**ptfB (PTS system fructose-specific EIIB component), Haloferax volcanii**

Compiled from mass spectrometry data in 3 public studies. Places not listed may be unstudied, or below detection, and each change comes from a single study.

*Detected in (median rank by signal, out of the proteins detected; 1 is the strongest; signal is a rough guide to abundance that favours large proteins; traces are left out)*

cultured cells — #990 of 2100 (2 studies, 460 to 1500)

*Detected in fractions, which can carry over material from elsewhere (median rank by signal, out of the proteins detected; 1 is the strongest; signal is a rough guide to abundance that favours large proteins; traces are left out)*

cultured cells, membranes — #530 of 2200 (1 study)
cultured cells, soluble fraction — #650 of 2200 (1 study)